AVO1 Target of rapamycin complex 2 subunit AVO1, Saccharomyces cerevisiae

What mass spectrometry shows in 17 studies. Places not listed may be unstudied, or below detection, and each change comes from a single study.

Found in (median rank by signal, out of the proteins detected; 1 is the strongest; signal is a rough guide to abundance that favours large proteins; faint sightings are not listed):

• cultured cells — rank 2200 of 3700 (9 studies, middle half 1800 to 2600)

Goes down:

• 46 °C for 30 min vs 25 °C [soluble fraction of Saccharomyces cerevisiae cultures]: 7.3x (n=3)
• 8 mM DTT (2 h) vs untreated [whole-cell homogenate of Saccharomyces cerevisiae (strain SSY122) cells grown in SCD medium]: quantified only in untreated (n=3)
• 2 ug/ml tunicamycin (3 h) vs untreated [whole-cell homogenate of Saccharomyces cerevisiae (strain SSY122) cells grown in SCD medium]: quantified only in untreated (n=3)

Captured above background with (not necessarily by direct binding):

• eGFP-Atg8 pull-down (Ede1 AIM mutant) vs untagged control [anti-GFP pull-downs from rapamycin-treated Saccharomyces cerevisiae cells]: 2.4x (n=4)
• Pex3-TurboID pull-down vs control without TurboID, both with 100 µM biotin for 3 h [streptavidin pull-downs from Saccharomyces cerevisiae cells overexpressing Pex3 under the TEF1 promoter, grown in YPAD with biotin]: quantified only in Pex3-TurboID (n=3)

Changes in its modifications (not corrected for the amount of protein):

• S1024 and/or S1027 phosphorylation (Q08236): 8 days of starvation vs exponential growth, both untreated [Saccharomyces cerevisiae cells grown in SD medium]: quantified only in day 8 untreated (n=3)
• S142 phosphorylation (Q08236): nitrogen starvation vs exponential growth, wild type [Saccharomyces cerevisiae wild-type cells grown in synthetic dextrose complete medium]: 2.8x higher (n=6)
• S144 phosphorylation (Q08236): starvation vs exponential growth [Saccharomyces cerevisiae BY4741 cells]: quantified only in Exponential (n=2)
• S315 phosphorylation (Q08236): rapamycin for 1 h vs untreated, in npr1 deletion cells [Saccharomyces cerevisiae cells grown in synthetic dextrose complete medium]: 2x lower (n=3)
• S326 phosphorylation (Q08236): rapamycin for 1 h vs untreated, in npr1 deletion cells [Saccharomyces cerevisiae cells grown in synthetic dextrose complete medium]: 1.6x lower (n=3)
• S326 phosphorylation (Q08236): starvation vs exponential growth [Saccharomyces cerevisiae BY4741 cells]: 3.6x lower (n=2)
• S364 phosphorylation (Q08236): rapamycin for 1 h vs untreated, in npr1 deletion cells [Saccharomyces cerevisiae cells grown in synthetic dextrose complete medium]: 2.3x lower (n=3)
• S400 phosphorylation (Q08236): nitrogen starvation vs exponential growth, wild type [Saccharomyces cerevisiae wild-type cells grown in synthetic dextrose complete medium]: 2.6x higher (n=6)
• S449 phosphorylation (Q08236): nitrogen starvation vs exponential growth, wild type [Saccharomyces cerevisiae wild-type cells grown in synthetic dextrose complete medium]: 1.7x lower (n=6)
• S453 phosphorylation (Q08236): nitrogen starvation vs exponential growth, wild type [Saccharomyces cerevisiae wild-type cells grown in synthetic dextrose complete medium]: 1.9x lower (n=6)
• S509 phosphorylation (Q08236): 8 days of starvation vs exponential growth, both untreated [Saccharomyces cerevisiae cells grown in SD medium]: quantified only in day 8 untreated (n=3)
• S537 phosphorylation (Q08236): nitrogen starvation vs exponential growth, wild type [Saccharomyces cerevisiae wild-type cells grown in synthetic dextrose complete medium]: 2.6x lower (n=6)
• S552 phosphorylation (Q08236): starvation vs exponential growth [Saccharomyces cerevisiae BY4741 cells]: 2.5x higher (n=2)
• S554 phosphorylation (Q08236): nitrogen starvation vs exponential growth, wild type [Saccharomyces cerevisiae wild-type cells grown in synthetic dextrose complete medium]: 2x higher (n=6)
• S596 phosphorylation (Q08236): nitrogen starvation vs exponential growth, wild type [Saccharomyces cerevisiae wild-type cells grown in synthetic dextrose complete medium]: 4.5x lower (n=6)
• S78 phosphorylation (Q08236): rapamycin for 1 h vs untreated, in npr1 deletion cells [Saccharomyces cerevisiae cells grown in synthetic dextrose complete medium]: 1.9x lower (n=3)
• S78 phosphorylation (Q08236): nitrogen starvation vs exponential growth, wild type [Saccharomyces cerevisiae wild-type cells grown in synthetic dextrose complete medium]: 1.7x lower (n=6)
• T292 phosphorylation (Q08236): rapamycin for 1 h vs untreated, in npr1 deletion cells [Saccharomyces cerevisiae cells grown in synthetic dextrose complete medium]: 1.5x lower (n=3)
• T510 phosphorylation (Q08236): nitrogen starvation vs exponential growth, wild type [Saccharomyces cerevisiae wild-type cells grown in synthetic dextrose complete medium]: 1.5x lower (n=6)
• T597 phosphorylation (Q08236): nitrogen starvation vs exponential growth, wild type [Saccharomyces cerevisiae wild-type cells grown in synthetic dextrose complete medium]: 2.2x lower (n=6)